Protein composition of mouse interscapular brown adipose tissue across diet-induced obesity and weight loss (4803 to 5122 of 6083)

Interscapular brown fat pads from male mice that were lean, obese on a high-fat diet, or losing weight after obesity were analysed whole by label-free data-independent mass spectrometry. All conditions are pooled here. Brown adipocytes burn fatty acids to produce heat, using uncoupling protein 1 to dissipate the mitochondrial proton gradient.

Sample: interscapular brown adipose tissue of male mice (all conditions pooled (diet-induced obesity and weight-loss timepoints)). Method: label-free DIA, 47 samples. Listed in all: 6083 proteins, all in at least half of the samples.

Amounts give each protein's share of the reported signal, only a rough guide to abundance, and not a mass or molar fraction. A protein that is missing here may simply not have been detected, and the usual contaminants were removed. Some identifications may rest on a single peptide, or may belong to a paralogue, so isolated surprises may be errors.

  Frmd8 – FERM domain-containing protein 8; 4.8 ppm
  P01750 – Ig heavy chain V region 102; 4.8 ppm, seen in 43 of 47
  Hdgfl2 – Hepatoma-derived growth factor-related protein 2; 4.8 ppm
  Npl – N-acetylneuraminate lyase; 4.8 ppm, seen in 46 of 47
  Pwp1 – Periodic tryptophan protein 1 homolog; 4.8 ppm, seen in 45 of 47
  Fmr1 – Fragile X messenger ribonucleoprotein 1; 4.8 ppm
  Stag2 – Cohesin subunit SA-2; 4.8 ppm
  Faim – Fas apoptotic inhibitory molecule 1; 4.8 ppm
  Sirpa – Tyrosine-protein phosphatase non-receptor type substrate 1; 4.8 ppm, seen in 39 of 47
  Ssu72 – RNA polymerase II subunit A C-terminal domain phosphatase SSU72; 4.8 ppm
  Crnkl1 – Crooked neck-like protein 1; 4.8 ppm
  Bloc1s5 – Biogenesis of lysosome-related organelles complex 1 subunit 5; 4.8 ppm, seen in 31 of 47
  Pip4k2c – Phosphatidylinositol 5-phosphate 4-kinase type-2 gamma; 4.8 ppm
  Ash2l – Set1/Ash2 histone methyltransferase complex subunit ASH2; 4.8 ppm
  Nherf1 – Na(+)/H(+) exchange regulatory cofactor NHE-RF1; 4.8 ppm
  Gna14 – Guanine nucleotide-binding protein subunit alpha-14; 4.8 ppm
  Hexim1 – Protein HEXIM1; 4.8 ppm
  Tmem201 – Transmembrane protein 201; 4.8 ppm, seen in 38 of 47
  Ptpn4 – Tyrosine-protein phosphatase non-receptor type 4; 4.8 ppm, seen in 46 of 47
  Rmnd5a – E3 ubiquitin-protein ligase RMND5A; 4.8 ppm
  Pcif1 – mRNA (2'-O-methyladenosine-N(6)-)-methyltransferase; 4.8 ppm
  Gpc1 – Glypican-1; 4.7 ppm, seen in 46 of 47
  Natd1 – Protein NATD1; 4.7 ppm, seen in 34 of 47
  Manba – Beta-mannosidase; 4.7 ppm
  Cc2d1a – Coiled-coil and C2 domain-containing protein 1A; 4.7 ppm, seen in 45 of 47
  Phospho2 – Pyridoxal phosphate phosphatase PHOSPHO2; 4.7 ppm, seen in 42 of 47
  Gatad2b – Transcriptional repressor p66-beta; 4.7 ppm
  Polrmt – DNA-directed RNA polymerase, mitochondrial; 4.7 ppm
  Rabgap1l – Rab GTPase-activating protein 1-like; 4.7 ppm
  Cstf1 – Cleavage stimulation factor subunit 1; 4.7 ppm
  Igkv5-48 – Immunoglobulin kappa variable 5-48; 4.7 ppm
  Wdr45b – WD repeat domain phosphoinositide-interacting protein 3; 4.7 ppm
  Slc35f6 – Solute carrier family 35 member F6; 4.7 ppm
  Gatad2a – Transcriptional repressor p66 alpha; 4.7 ppm
  Slc25a36 – Solute carrier family 25 member 36; 4.7 ppm, seen in 46 of 47
  Renbp – N-acylglucosamine 2-epimerase; 4.7 ppm, seen in 46 of 47
  Dmac2 – Distal membrane-arm assembly complex protein 2; 4.7 ppm
  Ubr3 – E3 ubiquitin-protein ligase UBR3; 4.7 ppm
  Nceh1 – Neutral cholesterol ester hydrolase 1; 4.7 ppm
  Cog1 – Conserved oligomeric Golgi complex subunit 1; 4.7 ppm
  Rbbp5 – Retinoblastoma-binding protein 5; 4.7 ppm
  Kdr – Vascular endothelial growth factor receptor 2; 4.7 ppm
  Rabgap1 – Rab GTPase-activating protein 1; 4.7 ppm
  Rnf114 – E3 ubiquitin-protein ligase RNF114; 4.7 ppm, seen in 45 of 47
  Cdc42bpa – Serine/threonine-protein kinase MRCK alpha; 4.7 ppm
  Slc1a2 – Excitatory amino acid transporter 2; 4.7 ppm, seen in 39 of 47
  Prmt9 – Protein arginine N-methyltransferase 9; 4.7 ppm
  Ddx47 – Probable ATP-dependent RNA helicase DDX47; 4.7 ppm
  Antkmt – Adenine nucleotide translocase lysine N-methyltransferase; 4.7 ppm
  Itch – E3 ubiquitin-protein ligase Itchy; 4.7 ppm, seen in 46 of 47
  P01660 – Ig kappa chain V-III region PC 3741/TEPC 111; 4.7 ppm, seen in 26 of 47
  Mag – Myelin-associated glycoprotein; 4.7 ppm
  Srbd1 – S1 RNA-binding domain-containing protein 1; 4.7 ppm, seen in 44 of 47
  Hps5 – BLOC-2 complex member HPS5; 4.6 ppm, seen in 41 of 47
  Ipo4 – Importin-4; 4.6 ppm
  Rgl3 – Ral guanine nucleotide dissociation stimulator-like 3; 4.6 ppm, seen in 44 of 47
  Papln – Papilin; 4.6 ppm
  Ptpn2 – Tyrosine-protein phosphatase non-receptor type 2; 4.6 ppm, seen in 27 of 47
  Grk5 – G protein-coupled receptor kinase 5; 4.6 ppm, seen in 45 of 47
  Rft1 – Man(5)GlcNAc(2)-PP-dolichol translocation protein RFT1; 4.6 ppm
  Pigq – Phosphatidylinositol N-acetylglucosaminyltransferase subunit Q; 4.6 ppm, seen in 44 of 47
  Washc1 – WASH complex subunit 1; 4.6 ppm
  Npr3 – Atrial natriuretic peptide receptor 3; 4.6 ppm
  Ccnk – Cyclin-K; 4.6 ppm
  Mbd3 – Methyl-CpG-binding domain protein 3; 4.6 ppm
  Rab3b – Ras-related protein Rab-3B; 4.6 ppm
  Rbck1 – RanBP-type and C3HC4-type zinc finger-containing protein 1; 4.6 ppm
  Ndor1 – NADPH-dependent diflavin oxidoreductase 1; 4.6 ppm, seen in 46 of 47
  Kdm3b – Lysine-specific demethylase 3B; 4.6 ppm, seen in 34 of 47
  Fmnl3 – Formin-like protein 3; 4.6 ppm
  Llgl1 – Lethal(2) giant larvae protein homolog 1; 4.6 ppm, seen in 38 of 47
  Cwf19l1 – CWF19-like protein 1; 4.6 ppm
  Ciao3 – Cytosolic iron-sulfur assembly component 3; 4.6 ppm
  Mrc2 – C-type mannose receptor 2; 4.6 ppm
  Ndc1 – Nucleoporin NDC1; 4.6 ppm
  Sik3 – Serine/threonine-protein kinase SIK3; 4.6 ppm
  Arl6 – ADP-ribosylation factor-like protein 6; 4.6 ppm
  Fli1 – Friend leukemia integration 1 transcription factor; 4.6 ppm
  B3glct – Beta-1,3-glucosyltransferase; 4.6 ppm
  Obscn – Obscurin; 4.6 ppm
  Tmem123 – Porimin; 4.6 ppm, seen in 37 of 47
  Gopc – Golgi-associated PDZ and coiled-coil motif-containing protein; 4.6 ppm
  Atp1b2 – Sodium/potassium-transporting ATPase subunit beta-2; 4.6 ppm
  Cnot11 – CCR4-NOT transcription complex subunit 11; 4.6 ppm
  Pycard – Apoptosis-associated speck-like protein containing a CARD; 4.6 ppm
  Ncoa5 – Nuclear receptor coactivator 5; 4.6 ppm, seen in 45 of 47
  Znfx1 – NFX1-type zinc finger-containing protein 1; 4.6 ppm
  Tpcn1 – Two pore calcium channel protein 1; 4.6 ppm
  Riox2 – Ribosomal oxygenase 2; 4.5 ppm, seen in 46 of 47
  Kti12 – Protein KTI12 homolog; 4.5 ppm
  Agps – Alkyldihydroxyacetonephosphate synthase, peroxisomal; 4.5 ppm
  Txnrd3 – Thioredoxin reductase 3; 4.5 ppm
  Ube2e1/Ube2e3/Ube2e2 – Ubiquitin-conjugating enzyme E2 E1; 4.5 ppm, seen in 44 of 47
  Rcbtb2 – RCC1 and BTB domain-containing protein 2; 4.5 ppm, seen in 46 of 47
  Stn1 – CST complex subunit STN1; 4.5 ppm, seen in 46 of 47
  Get1 – Guided entry of tail-anchored proteins factor 1; 4.5 ppm
  Fmod – Fibromodulin; 4.5 ppm, seen in 44 of 47
  Pcnp – PEST proteolytic signal-containing nuclear protein; 4.5 ppm, seen in 46 of 47
  Znf326 – DBIRD complex subunit ZNF326; 4.5 ppm
  Ddx49 – Probable ATP-dependent RNA helicase DDX49; 4.5 ppm, seen in 43 of 47
  Myd88 – Myeloid differentiation primary response protein MyD88; 4.5 ppm
  Hmgn2 – Non-histone chromosomal protein HMG-17; 4.5 ppm
  Nat2 – Arylamine N-acetyltransferase 2; 4.5 ppm
  Eefsec – Selenocysteine-specific elongation factor; 4.5 ppm, seen in 46 of 47
  Icmt – Protein-S-isoprenylcysteine O-methyltransferase; 4.5 ppm, seen in 46 of 47
  Tbc1d2 – TBC1 domain family member 2A; 4.5 ppm, seen in 43 of 47
  Mettl9 – Protein-L-histidine N-pros-methyltransferase; 4.5 ppm
  Dst – Dystonin; 4.5 ppm
  Wdr44 – WD repeat-containing protein 44; 4.5 ppm
  Cyp4f3 – Cytochrome P450 4F3; 4.5 ppm
  Sqle – Squalene monooxygenase; 4.5 ppm, seen in 43 of 47
  Clcn7 – H(+)/Cl(-) exchange transporter 7; 4.5 ppm
  Epdr1 – Mammalian ependymin-related protein 1; 4.5 ppm
  Recql5 – ATP-dependent DNA helicase Q5; 4.5 ppm
  Otud4 – OTU domain-containing protein 4; 4.5 ppm
  Cacna1s – Voltage-dependent L-type calcium channel subunit alpha-1S; 4.5 ppm, seen in 44 of 47
  Slc2a8 – Solute carrier family 2, facilitated glucose transporter member 8; 4.5 ppm
  Mfap1a/Mfap1b – Microfibrillar-associated protein 1A; 4.5 ppm
  Q3U6N9 – UPF0488 protein C8orf33 homolog; 4.5 ppm
  Mpzl2 – Myelin protein zero-like protein 2; 4.5 ppm
  Adam17 – Disintegrin and metalloproteinase domain-containing protein 17; 4.4 ppm
  Dpy19l1 – Protein C-mannosyl-transferase DPY19L1; 4.4 ppm
  Mrm1 – rRNA methyltransferase 1, mitochondrial; 4.4 ppm, seen in 46 of 47
  Plvap – Plasmalemma vesicle-associated protein; 4.4 ppm
  Rpf2 – Ribosome production factor 2 homolog; 4.4 ppm
  Slc43a2 – Large neutral amino acids transporter small subunit 4; 4.4 ppm
  Slc9a1 – Sodium/hydrogen exchanger 1; 4.4 ppm
  Tor2a – Torsin-2A; 4.4 ppm, seen in 46 of 47
  Ranbp9 – Ran-binding protein 9; 4.4 ppm, seen in 44 of 47
  Bfar – Bifunctional apoptosis regulator; 4.4 ppm
  Pcm1 – Pericentriolar material 1 protein; 4.4 ppm
  Ppp1r37 – Protein phosphatase 1 regulatory subunit 37; 4.4 ppm
  Dnajc10 – DnaJ homolog subfamily C member 10; 4.4 ppm
  Zhx1 – Zinc fingers and homeoboxes protein 1; 4.4 ppm, seen in 46 of 47
  Nelfe – Negative elongation factor E; 4.4 ppm
  Tubgcp2 – Gamma-tubulin complex component 2; 4.4 ppm
  Serinc1 – Serine incorporator 1; 4.4 ppm, seen in 34 of 47
  Rabep1 – Rab GTPase-binding effector protein 1; 4.4 ppm
  Smim1 – Small integral membrane protein 1; 4.3 ppm, seen in 46 of 47
  Tmem214 – Transmembrane protein 214; 4.3 ppm
  Npr1 – Atrial natriuretic peptide receptor 1; 4.3 ppm
  Hectd1 – E3 ubiquitin-protein ligase HECTD1; 4.3 ppm
  Mybph – Myosin-binding protein H; 4.3 ppm, seen in 39 of 47
  Larp7 – La-related protein 7; 4.3 ppm
  Polr2g – DNA-directed RNA polymerase II subunit RPB7; 4.3 ppm
  Kdelr2 – ER lumen protein-retaining receptor 2; 4.3 ppm
  Cbl – E3 ubiquitin-protein ligase CBL; 4.3 ppm
  Snx24 – Sorting nexin-24; 4.3 ppm
  Micu2 – Calcium uptake protein 2, mitochondrial; 4.3 ppm, seen in 46 of 47
  Slc16a7 – Monocarboxylate transporter 2; 4.3 ppm
  Rabepk – Rab9 effector protein with kelch motifs; 4.3 ppm
  Patl1 – Protein PAT1 homolog 1; 4.3 ppm
  P01787 – Ig heavy chain V regions TEPC 15/S107/HPCM1/HPCM2/HPCM3; 4.3 ppm, seen in 40 of 47
  Rabl3 – Rab-like protein 3; 4.3 ppm, seen in 39 of 47
  Smndc1 – Survival of motor neuron-related-splicing factor 30; 4.3 ppm
  Tm2d1 – TM2 domain-containing protein 1; 4.3 ppm, seen in 46 of 47
  Eogt – EGF domain-specific O-linked N-acetylglucosamine transferase; 4.3 ppm
  Pklr – Pyruvate kinase PKLR; 4.3 ppm
  Nudt18 – 8-oxo-dGDP phosphatase NUDT18; 4.3 ppm, seen in 46 of 47
  Mprip – Myosin phosphatase Rho-interacting protein; 4.3 ppm
  Fig4 – Polyphosphoinositide phosphatase; 4.3 ppm
  Prp4k – Serine/threonine-protein kinase PRP4 homolog; 4.2 ppm
  Wdfy2 – WD repeat and FYVE domain-containing protein 2; 4.2 ppm, seen in 41 of 47
  Cdc40 – Pre-mRNA-processing factor 17; 4.2 ppm
  Phc2 – Polyhomeotic-like protein 2; 4.2 ppm
  Smyd2 – N-lysine methyltransferase SMYD2; 4.2 ppm, seen in 46 of 47
  Wtap – Pre-mRNA-splicing regulator WTAP; 4.2 ppm
  Cacul1 – CDK2-associated and cullin domain-containing protein 1; 4.2 ppm
  Prnp – Major prion protein; 4.2 ppm
  Snx14 – Sorting nexin-14; 4.2 ppm
  Steep1 – STING ER exit protein; 4.2 ppm, seen in 43 of 47
  Rmdn2 – Regulator of microtubule dynamics protein 2; 4.2 ppm
  Toe1 – Target of EGR1 protein 1; 4.2 ppm
  Cand2 – Cullin-associated NEDD8-dissociated protein 2; 4.2 ppm, seen in 46 of 47
  Igkv2-112 – Immunoglobulin kappa variable 2-112; 4.2 ppm, seen in 40 of 47
  Wdsub1 – WD repeat, SAM and U-box domain-containing protein 1; 4.2 ppm
  Ap4s1 – AP-4 complex subunit sigma-1; 4.2 ppm
  Pik3c2a – Phosphatidylinositol 4-phosphate 3-kinase C2 domain-containing subunit alpha; 4.2 ppm
  Ifit3 – Interferon-induced protein with tetratricopeptide repeats 3; 4.2 ppm
  Wdr7 – WD repeat-containing protein 7; 4.2 ppm
  Stambp – STAM-binding protein; 4.2 ppm
  Scn4b – Sodium channel regulatory subunit beta-4; 4.2 ppm, seen in 32 of 47
  Ctu2 – Cytoplasmic tRNA 2-thiolation protein 2; 4.2 ppm
  Tmem87a – Transmembrane protein 87A; 4.2 ppm
  Irgq – Immunity-related GTPase family Q protein; 4.2 ppm
  Jmjd7 – Bifunctional peptidase and (3S)-lysyl hydroxylase Jmjd7; 4.2 ppm, seen in 46 of 47
  Aktip – AKT-interacting protein; 4.2 ppm
  Ythdf1 – YTH domain-containing family protein 1; 4.2 ppm
  Dop1b – Protein DOP1B; 4.2 ppm
  Cog6 – Conserved oligomeric Golgi complex subunit 6; 4.1 ppm
  Dnajb12 – DnaJ homolog subfamily B member 12; 4.1 ppm
  Ppp2r2d – Serine/threonine-protein phosphatase 2A 55 kDa regulatory subunit B delta isoform; 4.1 ppm
  Rbfox2 – RNA binding protein fox-1 homolog 2; 4.1 ppm, seen in 33 of 47
  Dph2 – 2-(3-amino-3-carboxypropyl)histidine synthase subunit 2; 4.1 ppm
  Trim47 – E3 ubiquitin-protein ligase TRIM47; 4.1 ppm
  Ap5z1 – AP-5 complex subunit zeta-1; 4.1 ppm
  Wwp1 – NEDD4-like E3 ubiquitin-protein ligase WWP1; 4.1 ppm
  Ccdc6 – Coiled-coil domain-containing protein 6; 4.1 ppm
  Plscr4 – Phospholipid scramblase 4; 4.1 ppm, seen in 46 of 47
  Selenoh – Selenoprotein H; 4.1 ppm, seen in 37 of 47
  Vps50 – Syndetin; 4.1 ppm
  Cog3 – Conserved oligomeric Golgi complex subunit 3; 4.1 ppm
  Hmgn5 – High mobility group nucleosome-binding domain-containing protein 5; 4.1 ppm
  Slc41a3 – Solute carrier family 41 member 3; 4.1 ppm, seen in 41 of 47
  Cherp – Calcium homeostasis endoplasmic reticulum protein; 4.1 ppm
  Hmox1 – Heme oxygenase 1; 4.1 ppm, seen in 46 of 47
  Trim16 – Tripartite motif-containing protein 16; 4.1 ppm
  Pex13 – Peroxisomal membrane protein PEX13; 4.1 ppm
  Ubl7 – Ubiquitin-like protein 7; 4.1 ppm, seen in 26 of 47
  Serpina7 – Thyroxine-binding globulin; 4.1 ppm
  Ccdc93 – Coiled-coil domain-containing protein 93; 4.1 ppm
  Arhgap31 – Rho GTPase-activating protein 31; 4.1 ppm, seen in 43 of 47
  Tpsb2 – Tryptase beta-2; 4.1 ppm
  Akap13 – A-kinase anchor protein 13; 4.1 ppm
  Ppig – Peptidyl-prolyl cis-trans isomerase G; 4.1 ppm
  Cln5 – Bis(monoacylglycero)phosphate synthase CLN5; 4.1 ppm
  Hspb2 – Heat shock protein beta-2; 4.1 ppm, seen in 34 of 47
  Gtf2f2 – General transcription factor IIF subunit 2; 4.1 ppm
  Kif13a – Kinesin-like protein KIF13A; 4.1 ppm
  Dbn1 – Drebrin; 4.1 ppm
  Pacs2 – Phosphofurin acidic cluster sorting protein 2; 4 ppm
  Pigl – N-acetylglucosaminyl-phosphatidylinositol de-N-acetylase; 4 ppm, seen in 46 of 47
  Ntrk3 – NT-3 growth factor receptor; 4 ppm, seen in 42 of 47
  Xpo6 – Exportin-6; 4 ppm, seen in 46 of 47
  Synj1 – Synaptojanin-1; 4 ppm
  Ints7 – Integrator complex subunit 7; 4 ppm
  Ptk2b – Protein-tyrosine kinase 2-beta; 4 ppm
  Dpp9 – Dipeptidyl peptidase 9; 4 ppm
  Pla2g7 – Platelet-activating factor acetylhydrolase; 4 ppm, seen in 45 of 47
  Ralbp1 – RalA-binding protein 1; 4 ppm, seen in 46 of 47
  Mycbp2 – E3 ubiquitin-protein ligase MYCBP2; 4 ppm
  P01630 – Ig kappa chain V-II region 7S34.1; 4 ppm, seen in 28 of 47
  Abi3 – ABI gene family member 3; 4 ppm, seen in 37 of 47
  Ccm2 – Cerebral cavernous malformations protein 2 homolog; 4 ppm
  Vnn1 – Pantetheinase; 4 ppm, seen in 40 of 47
  Fem1aa – Protein fem-1 homolog A-A; 4 ppm, seen in 39 of 47
  Cyp2u1 – Cytochrome P450 2U1; 4 ppm
  Coq2 – 4-hydroxybenzoate polyprenyltransferase, mitochondrial; 4 ppm, seen in 45 of 47
  Cldn5 – Claudin-5; 4 ppm, seen in 26 of 47
  Trappc6a – Trafficking protein particle complex subunit 6A; 4 ppm
  Dvl3 – Segment polarity protein dishevelled homolog DVL-3; 4 ppm
  Cd180 – CD180 antigen; 4 ppm, seen in 34 of 47
  Samd4b – Protein Smaug homolog 2; 4 ppm
  Avil – Advillin; 4 ppm
  Kpna2 – Importin subunit alpha-1; 4 ppm
  Washc2 – WASH complex subunit 2; 3.9 ppm
  Myof – Myoferlin; 3.9 ppm
  Aida – Axin interactor, dorsalization-associated protein; 3.9 ppm
  Lpcat1 – Lysophosphatidylcholine acyltransferase 1; 3.9 ppm
  Unc45a – Protein unc-45 homolog A; 3.9 ppm
  Sra1 – Steroid receptor RNA activator 1; 3.9 ppm
  Rnf20 – E3 ubiquitin-protein ligase BRE1A; 3.9 ppm
  Stk25 – Serine/threonine-protein kinase 25; 3.9 ppm
  Or8g18 – Olfactory receptor 8G18; 3.9 ppm, seen in 39 of 47
  Slc12a9 – Solute carrier family 12 member 9; 3.9 ppm, seen in 36 of 47
  Pcmtd2 – Protein-L-isoaspartate O-methyltransferase domain-containing protein 2; 3.9 ppm, seen in 43 of 47
  Homer1 – Homer protein homolog 1; 3.9 ppm
  Wdr12 – Ribosome biogenesis protein WDR12; 3.9 ppm
  Fastkd5 – FAST kinase domain-containing protein 5, mitochondrial; 3.9 ppm
  Mypn – Myopalladin; 3.9 ppm, seen in 44 of 47
  Cyhr1 – Cysteine and histidine-rich protein 1; 3.9 ppm, seen in 45 of 47
  Rtf2 – Replication termination factor 2; 3.9 ppm
  Znf22 – Zinc finger protein 22; 3.9 ppm
  Nt5m – 5'(3')-deoxyribonucleotidase, mitochondrial; 3.9 ppm
  Ipo11 – Importin-11; 3.9 ppm
  Ikbip – Inhibitor of nuclear factor kappa-B kinase-interacting protein; 3.9 ppm
  Map3k6 – Mitogen-activated protein kinase kinase kinase 6; 3.9 ppm
  Ngp – Neutrophilic granule protein; 3.9 ppm
  Qtrt2 – Queuine tRNA-ribosyltransferase accessory subunit 2; 3.9 ppm
  Surf6 – Surfeit locus protein 6; 3.9 ppm, seen in 46 of 47
  Ntpcr – Cancer-related nucleoside-triphosphatase homolog; 3.9 ppm, seen in 44 of 47
  Pid1 – PTB-containing, cubilin and LRP1-interacting protein; 3.9 ppm, seen in 38 of 47
  Smarca4 – SWI/SNF-related matrix-associated actin-dependent regulator of chromatin subfamily A member 4; 3.9 ppm
  Fam50a – Protein FAM50A; 3.9 ppm, seen in 44 of 47
  Angel2 – Protein angel homolog 2; 3.9 ppm
  Ogfr – Opioid growth factor receptor; 3.9 ppm
  Wdr59 – GATOR2 complex protein WDR59; 3.9 ppm
  Pbdc1 – Protein PBDC1; 3.9 ppm, seen in 45 of 47
  Adcy3 – Adenylate cyclase type 3; 3.9 ppm
  Ankle2 – Ankyrin repeat and LEM domain-containing protein 2; 3.9 ppm
  Fcn1 – Ficolin-1; 3.9 ppm, seen in 46 of 47
  Srpk1 – SRSF protein kinase 1; 3.9 ppm
  Cavin4 – Caveolae-associated protein 4; 3.9 ppm, seen in 40 of 47
  Nadsyn1 – Glutamine-dependent NAD(+) synthetase; 3.9 ppm
  Ints3 – Integrator complex subunit 3; 3.9 ppm
  Slc35e1 – Solute carrier family 35 member E1; 3.8 ppm
  Ccdc43 – Coiled-coil domain-containing protein 43; 3.8 ppm
  Micu3 – Calcium uptake protein 3, mitochondrial; 3.8 ppm
  Rspry1 – RING finger and SPRY domain-containing protein 1; 3.8 ppm, seen in 45 of 47
  Pllp – Plasmolipin; 3.8 ppm, seen in 30 of 47
  Tubgcp4 – Gamma-tubulin complex component 4; 3.8 ppm
  Qrich1 – Transcriptional regulator QRICH1; 3.8 ppm, seen in 37 of 47
  Tbc1d5 – TBC1 domain family member 5; 3.8 ppm
  Chm – Rab proteins geranylgeranyltransferase component A 1; 3.8 ppm
  Vcam1 – Vascular cell adhesion protein 1; 3.8 ppm
  Nfyb – Nuclear transcription factor Y subunit beta; 3.8 ppm, seen in 35 of 47
  Aspscr1 – Tether containing UBX domain for GLUT4; 3.8 ppm
  Tmcc3 – Transmembrane and coiled-coil domain protein 3; 3.8 ppm
  Ifi35 – Interferon-induced 35 kDa protein homolog; 3.8 ppm
  Cldnd1 – Claudin domain-containing protein 1; 3.8 ppm, seen in 38 of 47
  Fbxo2 – F-box only protein 2; 3.8 ppm, seen in 39 of 47
  Nucb2 – Nucleobindin-2; 3.8 ppm
  Cdk13 – Cyclin-dependent kinase 13; 3.8 ppm, seen in 43 of 47
  Dcaf6 – DDB1- and CUL4-associated factor 6; 3.8 ppm, seen in 40 of 47
  Limd1 – LIM domain-containing protein 1; 3.8 ppm
  Rbm26 – RNA-binding protein 26; 3.8 ppm
  Pdss1 – All trans-polyprenyl-diphosphate synthase PDSS1; 3.8 ppm, seen in 42 of 47
  Ociad2 – OCIA domain-containing protein 2; 3.8 ppm
  Mical1 – [F-actin]-monooxygenase MICAL1; 3.8 ppm, seen in 42 of 47
  Cacnb1 – Voltage-dependent L-type calcium channel subunit beta-1; 3.8 ppm, seen in 46 of 47
  Zpr1 – Zinc finger protein ZPR1; 3.8 ppm
  Lrsam1 – E3 ubiquitin-protein ligase LRSAM1; 3.8 ppm
  Arid1b – AT-rich interactive domain-containing protein 1B; 3.8 ppm
  Armh3 – Armadillo-like helical domain-containing protein 3; 3.7 ppm
  Trpc4ap – Short transient receptor potential channel 4-associated protein; 3.7 ppm
  Gdpgp1 – GDP-D-glucose phosphorylase 1; 3.7 ppm
  Plekho2 – Pleckstrin homology domain-containing family O member 2; 3.7 ppm, seen in 45 of 47
  Usp25 – Ubiquitin carboxyl-terminal hydrolase 25; 3.7 ppm
  Wdr47 – WD repeat-containing protein 47; 3.7 ppm, seen in 46 of 47
  Reps1 – RalBP1-associated Eps domain-containing protein 1; 3.7 ppm, seen in 39 of 47